Title: Protein composition of the adult female Wistar rat hippocampus

Female Wistar rats were sham-operated or ovariectomized at three months of age, and a subgroup of ovariectomized rats received estradiol replacement. The hippocampi were collected three months later and digested whole for label-free data-independent proteomics. Ovariectomy removes the main source of circulating estradiol and is used to model menopause. This list pools all three conditions, so it describes the hippocampus in general rather than any one treatment.

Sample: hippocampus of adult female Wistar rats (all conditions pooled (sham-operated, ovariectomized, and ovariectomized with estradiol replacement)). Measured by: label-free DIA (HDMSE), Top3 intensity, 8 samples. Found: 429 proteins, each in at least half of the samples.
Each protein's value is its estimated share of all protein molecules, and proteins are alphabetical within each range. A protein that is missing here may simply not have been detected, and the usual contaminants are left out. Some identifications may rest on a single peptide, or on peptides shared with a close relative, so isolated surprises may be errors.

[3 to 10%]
Actg1 (Actin, cytoplasmic 2) [P63259]
Gapdh (Glyceraldehyde-3-phosphate dehydrogenase) [P04797]

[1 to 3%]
Atp1b1 (Sodium/potassium-transporting ATPase subunit beta-1) [P07340]
Atp5f1a (ATP synthase F(1) complex subunit alpha, mitochondrial) [P15999]
Atp5f1b (ATP synthase F(1) complex catalytic subunit beta, mitochondrial) [P10719]
Calm1 (Calmodulin-1) [P0DP29]
Camk2a (Calcium/calmodulin-dependent protein kinase type II subunit alpha) [P11275]
Ckb (Creatine kinase B-type) [P07335]
Dpysl2 (Dihydropyrimidinase-related protein 2) [P47942]
Hspa8 (Heat shock cognate 71 kDa protein) [P63018]
Mbp (Myelin basic protein) [P02688]
Mdh1 (Malate dehydrogenase, cytoplasmic) [O88989]
Mdh2 (Malate dehydrogenase, mitochondrial) [P04636]
Pkm (Pyruvate kinase PKM) [P11980]
Plp1 (Myelin proteolipid protein) [P60203]
Syn1 (Synapsin-1) [P09951]
Syn2 (Synapsin-2) [Q63537]
Tuba1b (Tubulin alpha-1B chain) [Q6P9V9]
Tubb2a (Tubulin beta-2A chain) [P85108]
Tubb3 (Tubulin beta-3 chain) [Q4QRB4]

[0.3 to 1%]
Aco2 (Aconitate hydratase, mitochondrial) [Q9ER34]
Aldoa (Fructose-bisphosphate aldolase A) [P05065]
Aldoc (Fructose-bisphosphate aldolase C) [P09117]
Atp1a1 (Sodium/potassium-transporting ATPase subunit alpha-1) [P06685]
Atp1a2 (Sodium/potassium-transporting ATPase subunit alpha-2) [P06686]
Atp1a3 (Sodium/potassium-transporting ATPase subunit alpha-3) [P06687]
Atp5po (ATP synthase peripheral stalk subunit OSCP, mitochondrial) [Q06647]
Atp6v1b2 (V-type proton ATPase subunit B, brain isoform) [P62815]
Atp6v1e1 (V-type proton ATPase subunit E 1) [Q6PCU2]
Camk2b (Calcium/calmodulin-dependent protein kinase type II subunit beta) [P08413]
Ckmt1 (Creatine kinase U-type, mitochondrial) [P25809]
Cltc (Clathrin heavy chain 1) [P11442]
Cnp (2',3'-cyclic-nucleotide 3'-phosphodiesterase) [P13233]
Cox5a (Cytochrome c oxidase subunit 5A, mitochondrial) [P11240]
Dlat (Dihydrolipoyllysine-residue acetyltransferase component of pyruvate dehydrogenase complex, mitochondrial) [P08461]
Dld (Dihydrolipoyl dehydrogenase, mitochondrial) [Q6P6R2]
Dnm1 (Dynamin-1) [P21575]
Eno1 (Alpha-enolase) [P04764]
Eno2 (Gamma-enolase) [P07323]
Gdi1 (Rab GDP dissociation inhibitor alpha) [P50398]
Gfap (Glial fibrillary acidic protein) [P47819]
Gnao1 (Guanine nucleotide-binding protein G(o) subunit alpha) [P59215]
Got1 (Aspartate aminotransferase, cytoplasmic) [P13221]
Gpi (Glucose-6-phosphate isomerase) [Q6P6V0]
H2aj (Histone H2A.J) [A9UMV8]
H4c2 (Histone H4) [P62804]
Hbb (Hemoglobin subunit beta-1) [P02091]
Hsp90aa1 (Heat shock protein HSP 90-alpha) [P82995]
Hsp90ab1 (Heat shock protein HSP 90-beta) [P34058]
Hspd1 (60 kDa heat shock protein, mitochondrial) [P63039]
Idh3a (Isocitrate dehydrogenase [NAD] subunit alpha, mitochondrial) [Q99NA5]
Ldhb (L-lactate dehydrogenase B chain) [P42123]
Mapt (Microtubule-associated protein tau) [P19332]
Mt-co2 (Cytochrome c oxidase subunit 2) [P00406]
Nme2 (Nucleoside diphosphate kinase B) [P19804]
Nsf (Vesicle-fusing ATPase) [Q9QUL6]
Pebp1 (Phosphatidylethanolamine-binding protein 1) [P31044]
Pgam1 (Phosphoglycerate mutase 1) [P25113]
Pgk1 (Phosphoglycerate kinase 1) [P16617]
Ppia (Peptidyl-prolyl cis-trans isomerase A) [P10111]
Ppp3ca (Protein phosphatase 3 catalytic subunit alpha) [P63329]
Prdx5 (Peroxiredoxin-5, mitochondrial) [Q9R063]
Prdx6 (Peroxiredoxin-6) [O35244]
Q00728 (Histone H2A type 4)
Rab3a (Ras-related protein Rab-3A) [P63012]
Slc1a2 (Excitatory amino acid transporter 2) [P31596]
Sod1 (Superoxide dismutase [Cu-Zn]) [P07632]
Sptan1 (Spectrin alpha chain, non-erythrocytic 1) [P16086]
Stxbp1 (Syntaxin-binding protein 1) [P61765]
Syp (Synaptophysin) [P07825]
Thy1 (Thy-1 membrane glycoprotein) [P01830]
Tpi1 (Triosephosphate isomerase) [P48500]
Tuba1c (Tubulin alpha-1C chain) [Q6AYZ1]
Tuba3a (Tubulin alpha-3 chain) [Q68FR8]
Tubb5 (Tubulin beta-5 chain) [P69897]
Uba52 (Ubiquitin-ribosomal protein eL40 fusion protein) [P62986]
Uchl1 (Ubiquitin carboxyl-terminal hydrolase isozyme L1) [Q00981]
Vdac1 (Non-selective voltage-gated ion channel VDAC1) [Q9Z2L0]
Vdac3 (Non-selective voltage-gated ion channel VDAC3) [Q9R1Z0]
Ywhae (14-3-3 protein epsilon) [P62260]
Ywhag (14-3-3 protein gamma) [P61983]
Ywhaz (14-3-3 protein zeta/delta) [P63102]

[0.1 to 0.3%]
Acat1 (Acetyl-CoA acetyltransferase, mitochondrial) [P17764]
Acot7 (Cytosolic acyl coenzyme A thioester hydrolase) [Q64559]
Actr2 (Actin-related protein 2) [Q5M7U6]
Actr3 (Actin-related protein 3) [Q4V7C7]
Add1 (Alpha-adducin) [Q63028]
Ahcyl1 (S-adenosylhomocysteine hydrolase-like protein 1) [B5DFN2]
Alb (Albumin) [P02770]
Ap2a2 (AP-2 complex subunit alpha-2) [P18484]
Ap2b1 (AP-2 complex subunit beta) [P62944]
Ap2m1 (AP-2 complex subunit mu) [P84092]
Arf2 (ADP-ribosylation factor 2) [P84082]
Arhgdia (Rho GDP-dissociation inhibitor 1) [Q5XI73]
Atp2b1 (Plasma membrane calcium-transporting ATPase 1) [P11505]
Atp5f1c (ATP synthase F(1) complex subunit gamma, mitochondrial) [P35435]
Atp5mg (ATP synthase F(0) complex subunit g, mitochondrial) [Q6PDU7]
Atp5pb (ATP synthase peripheral stalk subunit b, mitochondrial) [P19511]
Atp5pd (ATP synthase peripheral stalk subunit d, mitochondrial) [P31399]
Atp5pf (ATP synthase peripheral stalk subunit F6, mitochondrial) [P21571]
Atp6v0a1 (V-type proton ATPase 116 kDa subunit a 1) [P25286]
Bin1 (Myc box-dependent-interacting protein 1) [O08839]
Ca2 (Carbonic anhydrase 2) [P27139]
Cap1 (Adenylyl cyclase-associated protein 1) [Q08163]
Capza2 (F-actin-capping protein subunit alpha-2) [Q3T1K5]
Cfl1 (Cofilin-1) [P45592]
Cntn1 (Contactin-1) [Q63198]
Coro1a (Coronin-1A) [Q91ZN1]
Cox4i1 (Cytochrome c oxidase subunit 4 isoform 1, mitochondrial) [P10888]
Cplx2 (Complexin-2) [P84087]
Crmp1 (Dihydropyrimidinase-related protein 1) [Q62950]
Crym (Ketimine reductase mu-crystallin) [Q9QYU4]
Cs (Citrate synthase, mitochondrial) [Q8VHF5]
Cycs (Cytochrome c, somatic) [P62898]
Dbi (Acyl-CoA-binding protein) [P11030]
Dnm1l (Dynamin-1-like protein) [O35303]
Dynll2 (Dynein light chain 2, cytoplasmic) [Q78P75]
Eef1a1 (Elongation factor 1-alpha 1) [P62630]
Eef1a2 (Elongation factor 1-alpha 2) [P62632]
Gdi2 (Rab GDP dissociation inhibitor beta) [P50399]
Glo1 (Lactoylglutathione lyase) [Q6P7Q4]
Glud1 (Glutamate dehydrogenase 1, mitochondrial) [P10860]
Glul (Glutamine synthetase) [P09606]
Gnb1 (Guanine nucleotide-binding protein G(I)/G(S)/G(T) subunit beta-1) [P54311]
Gnb2 (Guanine nucleotide-binding protein G(I)/G(S)/G(T) subunit beta-2) [P54313]
Got2 (Aspartate aminotransferase, mitochondrial) [P00507]
Gpm6a (Neuronal membrane glycoprotein M6-a) [Q812E9]
Gstm1 (Glutathione S-transferase Mu 1) [P04905]
Gstm7 (Glutathione S-transferase Mu 7) [P08009]
Gstp1 (Glutathione S-transferase P) [P04906]
Hk1 (Hexokinase-1) [P05708]
Hspa4 (Heat shock 70 kDa protein 4) [O88600]
Hspa5 (Endoplasmic reticulum chaperone BiP) [P06761]
Hspa9 (Stress-70 protein, mitochondrial) [P48721]
Hspe1 (10 kDa heat shock protein, mitochondrial) [P26772]
Idh3B (Isocitrate dehydrogenase [NAD] subunit beta, mitochondrial) [Q68FX0]
Ina (Alpha-internexin) [P23565]
Ldha (L-lactate dehydrogenase A chain) [P04642]
Map1a (Microtubule-associated protein 1A) [P34926]
Map1b (Microtubule-associated protein 1B) [P15205]
Map2 (Microtubule-associated protein 2) [P15146]
Mif (Macrophage migration inhibitory factor) [P30904]
Mog (Myelin-oligodendrocyte glycoprotein) [Q63345]
Ncam1 (Neural cell adhesion molecule 1) [P13596]
Ncdn (Neurochondrin) [O35095]
Ndrg2 (Protein NDRG2) [Q8VBU2]
Ndufs1 (NADH-ubiquinone oxidoreductase 75 kDa subunit, mitochondrial) [Q66HF1]
Ndufv2 (NADH dehydrogenase [ubiquinone] flavoprotein 2, mitochondrial) [P19234]
Nefl (Neurofilament light polypeptide) [P19527]
Nefm (Neurofilament medium polypeptide) [P12839]
Ogdh (2-oxoglutarate dehydrogenase complex component E1) [Q5XI78]
Pacsin1 (Protein kinase C and casein kinase substrate in neurons protein 1) [Q9Z0W5]
Pafah1b2 (Platelet-activating factor acetylhydrolase IB subunit alpha2) [O35264]
Park7 (Parkinson disease protein 7 homolog) [O88767]
Pdha1 (Pyruvate dehydrogenase E1 component subunit alpha, somatic form, mitochondrial) [P26284]
Pdhb (Pyruvate dehydrogenase E1 component subunit beta, mitochondrial) [P49432]
Pfkm (ATP-dependent 6-phosphofructokinase, muscle type) [P47858]
Pfn1 (Profilin-1) [P62963]
Phb2 (Prohibitin-2) [Q5XIH7]
Ppp3r1 (Calcineurin subunit B type 1) [P63100]
Prdx1 (Peroxiredoxin-1) [Q63716]
Prdx2 (Peroxiredoxin-2) [P35704]
Prdx3 (Thioredoxin-dependent peroxide reductase, mitochondrial) [Q9Z0V6]
Prkcg (Protein kinase C gamma type) [P63319]
Psap (Prosaposin) [P10960]
Pygb (Glycogen phosphorylase, brain form) [P53534]
Qdpr (Dihydropteridine reductase) [P11348]
Rab12 (Ras-related protein Rab-12) [P35284]
Rab1A (Ras-related protein Rab-1A) [Q6NYB7]
Rab2a (Ras-related protein Rab-2A) [P05712]
Rac1 (Ras-related C3 botulinum toxin substrate 1) [Q6RUV5]
Rps27a (Ubiquitin-ribosomal protein eS31 fusion protein) [P62982]
Septin5 (Septin-5) [Q9JJM9]
Septin7 (Septin-7) [Q9WVC0]
Sh3gl2 (Endophilin-A1) [O35179]
Slc1a3 (Excitatory amino acid transporter 1) [P24942]
Slc25a4 (ADP/ATP translocase 1) [Q05962]
Slc3a2 (Amino acid transporter heavy chain SLC3A2) [Q794F9]
Snap25 (Synaptosomal-associated protein 25) [P60881]
Snap91 (Clathrin coat assembly protein AP180) [Q05140]
Snca (Alpha-synuclein) [P37377]
Sncb (Beta-synuclein) [Q63754]
Sod2 (Superoxide dismutase [Mn], mitochondrial) [P07895]
Suclg1 (Succinate--CoA ligase [ADP/GDP-forming] subunit alpha, mitochondrial) [P13086]
Syt1 (Synaptotagmin-1) [P21707]
Tagln3 (Transgelin-3) [P37805]
Tkt (Transketolase) [P50137]
Tnr (Tenascin-R) [Q05546]
Tuba8 (Tubulin alpha-8 chain) [Q6AY56]
Tubb2b (Tubulin beta-2B chain) [Q3KRE8]
Tubb4b (Tubulin beta-4B chain) [Q6P9T8]
Uba1 (Ubiquitin-like modifier-activating enzyme 1) [Q5U300]
Uqcrc1 (Cytochrome b-c1 complex subunit 1, mitochondrial) [Q68FY0]
Uqcrc2 (Cytochrome b-c1 complex subunit 2, mitochondrial) [P32551]
Vdac2 (Non-selective voltage-gated ion channel VDAC2) [P81155]
Vsnl1 (Visinin-like protein 1) [P62762]
Ywhab (14-3-3 protein beta/alpha) [P35213]
Ywhah (14-3-3 protein eta) [P68511]

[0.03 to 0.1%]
Abat (4-aminobutyrate aminotransferase, mitochondrial) [P50554]
Actn4 (Alpha-actinin-4) [Q9QXQ0]
Add2 (Beta-adducin) [Q05764]
Ahcy (Adenosylhomocysteinase) [P10760]
Akr1a1 (Aldo-keto reductase family 1 member A1) [P51635]
Aldh2 (Aldehyde dehydrogenase, mitochondrial) [P11884]
Aldh5a1 (Succinate-semialdehyde dehydrogenase, mitochondrial) [P51650]
Amph (Amphiphysin) [O08838]
Anxa5 (Annexin A5) [P14668]
Ap2s1 (AP-2 complex subunit sigma) [P62744]
Apoe (Apolipoprotein E) [P02650]
Aprt (Adenine phosphoribosyltransferase) [P36972]
Arf5 (ADP-ribosylation factor 5) [P84083]
Arpc1a (Actin-related protein 2/3 complex subunit 1A) [Q99PD4]
Arpc2 (Actin-related protein 2/3 complex subunit 2) [P85970]
Atp1b2 (Sodium/potassium-transporting ATPase subunit beta-2) [P13638]
Atp2b2 (Plasma membrane calcium-transporting ATPase 2) [P11506]
Atp2b3 (Plasma membrane calcium-transporting ATPase 3) [Q64568]
Atp6v1c1 (V-type proton ATPase subunit C 1) [Q5FVI6]
Baiap2 (BAR/IMD domain-containing adapter protein 2) [Q6GMN2]
Basp1 (Brain acid soluble protein 1) [Q05175]
Bcan (Brevican core protein) [P55068]
Cadm2 (Cell adhesion molecule 2) [Q1WIM2]
Cadm3 (Cell adhesion molecule 3) [Q1WIM3]
Cadps (Calcium-dependent secretion activator 1) [Q62717]
Calb1 (Calbindin) [P07171]
Calr (Calreticulin) [P18418]
Camk2g (Calcium/calmodulin-dependent protein kinase type II subunit gamma) [P11730]
Cand1 (Cullin-associated NEDD8-dissociated protein 1) [P97536]
Cap2 (Adenylyl cyclase-associated protein 2) [P52481]
Capzb (F-actin-capping protein subunit beta) [Q5XI32]
Cct3 (T-complex protein 1 subunit gamma) [Q6P502]
Cct5 (T-complex protein 1 subunit epsilon) [Q68FQ0]
Cdc42 (Cell division control protein 42 homolog) [Q8CFN2]
Cisd1 (CDGSH iron-sulfur domain-containing protein 1) [B0K020]
Cnrip1 (CB1 cannabinoid receptor-interacting protein 1) [Q5M7A7]
Cox5b (Cytochrome c oxidase subunit 5B, mitochondrial) [P12075]
Cpne7 (Copine-7) [H1UBN0]
Cpne9 (Copine-9) [Q5BJS7]
Ctsd (Cathepsin D) [P24268]
Dclk1 (Serine/threonine-protein kinase DCLK1) [O08875]
Dctn2 (Dynactin subunit 2) [Q6AYH5]
Ddt (D-dopachrome decarboxylase) [P80254]
Dlst (Dihydrolipoyllysine-residue succinyltransferase component of 2-oxoglutarate dehydrogenase complex, mitochondrial) [Q01205]
Dnajc5 (DnaJ homolog subfamily C member 5) [P60905]
Dpysl3 (Dihydropyrimidinase-related protein 3) [Q62952]
Dpysl4 (Dihydropyrimidinase-related protein 4) [Q62951]
Dpysl5 (Dihydropyrimidinase-related protein 5) [Q9JHU0]
Echs1 (Enoyl-CoA hydratase, mitochondrial) [P14604]
Eef1g (Elongation factor 1-gamma) [Q68FR6]
Eef2 (Elongation factor 2) [P05197]
Eif4a2 (Eukaryotic initiation factor 4A-II) [Q5RKI1]
Epb41l1 (Band 4.1-like protein 1) [Q9WTP0]
Fahd2a (Oxaloacetate tautomerase Fahd2a, mitochondrial) [B2RYW9]
Fh (Fumarate hydratase, mitochondrial) [P14408]
Gad2 (Glutamate decarboxylase 2) [Q05683]
Gap43 (Neuromodulin) [P07936]
Gda (Guanine deaminase) [Q9WTT6]
Gls (Glutaminase kidney isoform, mitochondrial) [P13264]
Gmfb (Glia maturation factor beta) [Q63228]
Gnai1 (Guanine nucleotide-binding protein G(i) subunit alpha-1) [P10824]
Gnai2 (Guanine nucleotide-binding protein G(i) subunit alpha-2) [P04897]
Gnaq (Guanine nucleotide-binding protein G(q) subunit alpha) [P82471]
Gnaz (Guanine nucleotide-binding protein G(z) subunit alpha) [P19627]
Gpd1 (Glycerol-3-phosphate dehydrogenase [NAD(+)], cytoplasmic) [O35077]
Gria2 (Glutamate receptor 2) [P19491]
Gsta3 (Glutathione S-transferase alpha-3) [P04904]
Hapln1 (Hyaluronan and proteoglycan link protein 1) [P03994]
Hnrnpa2b1 (Heterogeneous nuclear ribonucleoproteins A2/B1) [A7VJC2]
Hnrnpk (Heterogeneous nuclear ribonucleoprotein K) [P61980]
Hpca (Neuron-specific calcium-binding protein hippocalcin) [P84076]
Hspa2 (Heat shock-related 70 kDa protein 2) [P14659]
Hsph1 (Heat shock protein 105 kDa) [Q66HA8]
Idh3g (Isocitrate dehydrogenase [NAD] subunit gamma 1, mitochondrial) [P41565]
Immt (MICOS complex subunit Mic60) [Q3KR86]
Itpka (Inositol-trisphosphate 3-kinase A) [P17105]
Lgi1 (Leucine-rich glioma-inactivated protein 1) [Q8K4Y5]
Lsamp (Limbic system-associated membrane protein) [Q62813]
Map6 (Microtubule-associated protein 6) [Q63560]
Mapk1 (Mitogen-activated protein kinase 1) [P63086]
Mtpn (Myotrophin) [P62775]
Myl6 (Myosin light polypeptide 6) [Q64119]
Napa (Alpha-soluble NSF attachment protein) [P54921]
Napb (Beta-soluble NSF attachment protein) [P85969]
Ncan (Neurocan core protein) [P55067]
Nckap1 (Nck-associated protein 1) [P55161]
Ndufa10 (NADH dehydrogenase [ubiquinone] 1 alpha subcomplex subunit 10, mitochondrial) [Q561S0]
Ndufa9 (NADH dehydrogenase [ubiquinone] 1 alpha subcomplex subunit 9, mitochondrial) [Q5BK63]
Nefh (Neurofilament heavy polypeptide) [P16884]
Nfasc (Neurofascin) [P97685]
Nme1 (Nucleoside diphosphate kinase A) [Q05982]
Nptn (Neuroplastin) [P97546]
Nrcam (Neuronal cell adhesion molecule) [P97686]
Opcml (Opioid-binding protein/cell adhesion molecule) [P32736]
Otub1 (Ubiquitin thioesterase OTUB1) [B2RYG6]
Oxr1 (Oxidation resistance protein 1) [Q4V8B0]
P11517 (Hemoglobin subunit beta-2)
Pcmt1 (Protein-L-isoaspartate(D-aspartate) O-methyltransferase) [P22062]
Pdxk (Pyridoxal kinase) [O35331]
Pfkl (ATP-dependent 6-phosphofructokinase, liver type) [P30835]
Pfkp (ATP-dependent 6-phosphofructokinase, platelet type) [P47860]
Pfn2 (Profilin-2) [Q9EPC6]
Pgm1 (Phosphoglucomutase-1) [P38652]
Phb1 (Prohibitin 1) [P67779]
Phyhip (Phytanoyl-CoA hydroxylase-interacting protein) [Q568Z9]
Ppp1cb (Serine/threonine-protein phosphatase PP1-beta catalytic subunit) [P62142]
Ppp1cc (Serine/threonine-protein phosphatase PP1-gamma catalytic subunit) [P63088]
Ppp1r7 (Protein phosphatase 1 regulatory subunit 7) [Q5HZV9]
Ppp2ca (Serine/threonine-protein phosphatase 2A catalytic subunit alpha isoform) [P63331]
Ppp3cb (Serine/threonine-protein phosphatase 2B catalytic subunit beta isoform) [P20651]
Prkacb (cAMP-dependent protein kinase catalytic subunit beta) [P68182]
Prkar2b (cAMP-dependent protein kinase type II-beta regulatory subunit) [P12369]
Pura (Transcriptional activator protein Pur-alpha) [P86252]
Rab15 (Ras-related protein Rab-15) [P35289]
Rab1b (Ras-related protein Rab-1B) [P10536]
Rab35 (Ras-related protein Rab-35) [Q5U316]
Rab3c (Ras-related protein Rab-3C) [P62824]
Rap2b (Ras-related protein Rap-2b) [P61227]
Rhoa (Transforming protein RhoA) [P61589]
Rogdi (Protein rogdi homolog) [Q4V7D2]
Rplp1 (Large ribosomal subunit protein P1) [P19944]
Rtn4 (Reticulon-4) [Q9JK11]
S100b (Protein S100-B) [P04631]
Sdha (Succinate dehydrogenase [ubiquinone] flavoprotein subunit, mitochondrial) [Q920L2]
Sdhb (Succinate dehydrogenase [ubiquinone] iron-sulfur subunit, mitochondrial) [P21913]
Sec14l3 (SEC14-like protein 3) [Q9Z1J8]
Septin2 (Septin-2) [Q91Y81]
Septin8 (Septin-8) [B0BNF1]
Sfxn1 (Sideroflexin-1) [Q63965]
Sfxn3 (Sideroflexin-3) [Q9JHY2]
Sirpa (Tyrosine-protein phosphatase non-receptor type substrate 1) [P97710]
Sirt2 (NAD-dependent protein deacetylase sirtuin-2) [Q5RJQ4]
Slc17a7 (Vesicular glutamate transporter 1) [Q62634]
Slc25a18 (Mitochondrial glutamate carrier 2) [Q505J6]
Slc25a3 (Solute carrier family 25 member 3) [P16036]
Slc25a5 (ADP/ATP translocase 2) [Q09073]
Slc2a3 (Solute carrier family 2, facilitated glucose transporter member 3) [Q07647]
Slc8a2 (Sodium/calcium exchanger 2) [P48768]
Sptbn2 (Spectrin beta chain, non-erythrocytic 2) [Q9QWN8]
Stip1 (Stress-induced-phosphoprotein 1) [O35814]
Stoml2 (Stomatin-like protein 2, mitochondrial) [Q4FZT0]
Stx1b (Syntaxin-1B) [P61265]
Sv2b (Synaptic vesicle glycoprotein 2B) [Q63564]
Syngap1 (Ras/Rap GTPase-activating protein SynGAP) [Q9QUH6]
Tcp1 (T-complex protein 1 subunit alpha) [P28480]
Tmod2 (Tropomodulin-2) [P70566]
Tpm3 (Tropomyosin alpha-3 chain) [Q63610]
Tuba1a (Tubulin alpha-1A chain) [P68370]
Tufm (Elongation factor Tu, mitochondrial) [P85834]
Ube2n (Ubiquitin-conjugating enzyme E2 N) [Q9EQX9]
Uqcrfs1 (Cytochrome b-c1 complex subunit Rieske, mitochondrial) [P20788]
Vapa (Vesicle-associated membrane protein-associated protein A) [Q9Z270]
Vcp (Transitional endoplasmic reticulum ATPase) [P46462]
Vim (Vimentin) [P31000]
Wdr1 (WD repeat-containing protein 1) [Q5RKI0]
Wdr7 (WD repeat-containing protein 7) [Q9ERH3]
Ywhaq (14-3-3 protein theta) [P68255]

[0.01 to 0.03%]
Acat2 (Acetyl-CoA acetyltransferase, cytosolic) [Q5XI22]
Actc1 (Actin, alpha cardiac muscle 1) [P68035]
Actn1 (Alpha-actinin-1) [Q9Z1P2]
Actr1a (Alpha-centractin) [P85515]
Ap1b1 (AP-1 complex subunit beta-1) [P52303]
Atp12a (Potassium-transporting ATPase alpha chain 2) [P54708]
Atp1a4 (Sodium/potassium-transporting ATPase subunit alpha-4) [Q64541]
Atp2b4 (Plasma membrane calcium-transporting ATPase 4) [Q64542]
Atp4a (Potassium-transporting ATPase alpha chain 1) [P09626]
Camkv (CaM kinase-like vesicle-associated protein) [Q63092]
Capza1 (F-actin-capping protein subunit alpha-1) [B2GUZ5]
Cct4 (T-complex protein 1 subunit delta) [Q7TPB1]
Ckmt2 (Creatine kinase S-type, mitochondrial) [P09605]
Cndp2 (Cytosolic non-specific dipeptidase) [Q6Q0N1]
Ctbp1 (C-terminal-binding protein 1) [Q9Z2F5]
Dbn1 (Drebrin) [Q07266]
Ddah2 (Putative hydrolase DDAH2) [Q6MG60]
Dlg4 (Disks large homolog 4) [P31016]
Dnm2 (Dynamin-2) [P39052]
Dnm3 (Dynamin-3) [Q08877]
Esd (S-formylglutathione hydrolase) [B0BNE5]
Etfb (Electron transfer flavoprotein subunit beta) [Q68FU3]
Fscn1 (Fascin) [P85845]
Gapdhs (Glyceraldehyde-3-phosphate dehydrogenase, testis-specific) [Q9ESV6]
Gna12 (Guanine nucleotide-binding protein subunit alpha-12) [Q63210]
Gnb4 (Guanine nucleotide-binding protein subunit beta-4) [O35353]
Gstm2 (Glutathione S-transferase Mu 2) [P08010]
Hadha (Trifunctional enzyme subunit alpha, mitochondrial) [Q64428]
Hspa1a (Heat shock 70 kDa protein 1A) [P0DMW0]
Hspa1l (Heat shock 70 kDa protein 1-like) [P55063]
Idh2 (Isocitrate dehydrogenase [NADP], mitochondrial) [P56574]
Itpa (Inosine triphosphate pyrophosphatase) [D3ZW55]
Maoa (Amine oxidase [flavin-containing] A) [P21396]
Mapk3 (Mitogen-activated protein kinase 3) [P21708]
Npm1 (Nucleophosmin) [P13084]
Ola1 (Obg-like ATPase 1) [A0JPJ7]
Oxct1 (Succinyl-CoA:3-ketoacid coenzyme A transferase 1, mitochondrial) [B2GV06]
Pcsk1n (ProSAAS) [Q9QXU9]
Pgls (6-phosphogluconolactonase) [P85971]
Phgdh (D-3-phosphoglycerate dehydrogenase) [O08651]
Pklr (Pyruvate kinase PKLR) [P12928]
Pnp (Purine nucleoside phosphorylase) [P85973]
Prkar2a (cAMP-dependent protein kinase type II-alpha regulatory subunit) [P12368]
Prkca (Protein kinase C alpha type) [P05696]
Prkcb (Protein kinase C beta type) [P68403]
Pygm (Glycogen phosphorylase, muscle form) [P09812]
Rab10 (Ras-related protein Rab-10) [P35281]
Rab14 (Ras-related protein Rab-14) [P61107]
Rab43 (Ras-related protein Rab-43) [Q53B90]
Rab6a (Ras-related protein Rab-6A) [Q9WVB1]
Rab7a (Ras-related protein Rab-7a) [P09527]
Rala (Ras-related protein Ral-A) [P63322]
Rps7 (Small ribosomal subunit protein eS7) [P62083]
Rtn1 (Reticulon-1) [Q64548]
Sec14l2 (SEC14-like protein 2) [Q99MS0]
Sgip1 (SH3-containing GRB2-like protein 3-interacting protein 1) [P0DJJ3]
Stx1a (Syntaxin-1A) [P32851]
Syn3 (Synapsin-3) [O70441]
Trap1 (Heat shock protein 75 kDa, mitochondrial) [Q5XHZ0]
Tst (Thiosulfate sulfurtransferase) [P24329]
Txn (Thioredoxin) [P11232]
Wasf1 (Actin-binding protein WASF1) [Q5BJU7]

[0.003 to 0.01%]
Clta (Clathrin light chain A) [P08081]
Eno3 (Beta-enolase) [P15429]
Gnas (Guanine nucleotide-binding protein G(s) subunit alpha isoforms short) [P63095]
Gsk3b (Glycogen synthase kinase-3 beta) [P18266]
Pdia6 (Protein disulfide-isomerase A6) [Q63081]
Psmc3 (26S proteasome regulatory subunit 6A) [Q63569]
Rab3b (Ras-related protein Rab-3B) [Q63941]
Rab8a (Ras-related protein Rab-8A) [P35280]
Syt2 (Synaptotagmin-2) [P29101]
Tiprl (TIP41-like protein) [A2VCX1]

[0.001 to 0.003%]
Camk2d (Calcium/calmodulin-dependent protein kinase type II subunit delta) [P15791]
Gnal (Guanine nucleotide-binding protein G(olf) subunit alpha) [P38406]

The top of the list combines cytoskeletal proteins (tubulins, actin), glycolytic and mitochondrial energy enzymes, and presynaptic and postsynaptic proteins such as synapsins, synaptophysin and CaMKII alpha, as expected for neuron-rich brain tissue. Myelin basic protein, proteolipid protein and GFAP reflect the oligodendrocytes and astrocytes that are also present.